PRD1 Saccharolysin in Saccharomyces cerevisiae [P25375]

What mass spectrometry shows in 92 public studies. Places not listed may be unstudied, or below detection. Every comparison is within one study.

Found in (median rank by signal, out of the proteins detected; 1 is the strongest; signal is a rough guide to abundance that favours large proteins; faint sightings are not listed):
• meiotic cells — rank 330 of 2600 (1 study)
• colonies — rank 700 of 2500 (1 study)
• cultured cells — rank 780 of 3000 (83 studies, middle half 510 to 960)

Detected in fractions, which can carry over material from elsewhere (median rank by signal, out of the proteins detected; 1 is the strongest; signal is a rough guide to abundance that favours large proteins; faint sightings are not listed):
• cultured cells, mitochondria — rank 290 of 1200 (2 studies, 200 to 370)
• cultured cells, soluble fraction — rank 510 of 2700 (2 studies, 330 to 690)
• cultured cells, chromatin — rank 900 of 4600 (1 study)
• cultured cells, cytosol — rank 700 of 2600 (1 study)
• cultured cells, nucleus — rank 940 of 3400 (1 study)
• cultured cells, 3,000 g pellet — rank 1100 of 3900 (1 study)

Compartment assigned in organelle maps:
• cytosol — yeast cells

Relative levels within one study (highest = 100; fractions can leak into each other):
• fractions of cultured cells: whole 100, ER membranes, Rtn1 immunoisolation 73, crude membranes 18, carbonate-washed membranes 13
• fractions of cultured cells: cytosol 100, 3,000 g pellet 88, 1,000 g pellet 74, 6,000 g pellet 43, down to 78,000 g pellet 2

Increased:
• tunicamycin (4 h) vs untreated [wild-type Saccharomyces cerevisiae cells grown in SCD medium]: 1.5× (n=4)
• nitrogen limitation (C/N 30) vs carbon limitation [Saccharomyces cerevisiae chemostat cultures at dilution rate 0.2 per hour]: 1.4× (n=2)
• nitrogen limitation (C/N 50) vs carbon limitation [Saccharomyces cerevisiae chemostat cultures at dilution rate 0.2 per hour]: 1.5× (n=2)
• 42 °C for 60 min vs 25 °C, Hsf1-depleted Msn2/4-deleted cells [Saccharomyces cerevisiae cells]: 1.8× (n=3)
• 37 °C for 60 min vs 25 °C, Hsf1-depleted Msn2/4-deleted cells [Saccharomyces cerevisiae cells]: 2.4× (n=3)
• Hsf1 depletion with Msn2/Msn4 deletion vs wild type, at 37 °C for 60 min [Saccharomyces cerevisiae cells]: 2.8× (n=3)
• 10 h vs 0 h in sporulation medium [diploid SK1 budding yeast cells]: 1.7× (n=3)
• 8 mM DTT (2 h) vs untreated [whole-cell homogenate of Saccharomyces cerevisiae (strain SSY122) cells grown in SCD medium]: 1.7× (n=3)
• ethanol vs glucose as carbon source, wild type [Saccharomyces cerevisiae cells]: 1.5× (n=4)
• prior heat shock vs no heat shock, 1 h glucose starvation [haploid Saccharomyces cerevisiae cells grown in SCD medium]: 2.3× (n=4)
• prior heat shock vs no heat shock, 1 h glucose starvation with antimycin A [haploid Saccharomyces cerevisiae cells grown in SCD medium]: 1.8× (n=4)

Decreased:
• tryptophan-lacking vs tryptophan-containing medium, both in hydroxyurea [ymr1∆ inp53∆ mutant Saccharomyces cerevisiae cells]: 1.9× (n=3)
• 41°C for 4 h vs 25°C, in wild-type [Saccharomyces cerevisiae BY4741 cells grown in YPD]: 2.5× (n=3)
• 37 °C vs 23 °C in wild type [mitochondria isolated from Saccharomyces cerevisiae YPH499 cells]: 3.2× (n=4)

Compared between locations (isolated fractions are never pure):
• Elo3-isolated ER membranes vs whole cell lysate [Saccharomyces cerevisiae cells expressing Elo3 bait grown in SCD complete medium]: 5.5× lower (n=3)
• Rtn1-isolated ER membranes vs whole cell lysate [Saccharomyces cerevisiae cells expressing Rtn1 bait grown in SCD complete medium]: 4.8× lower (n=3)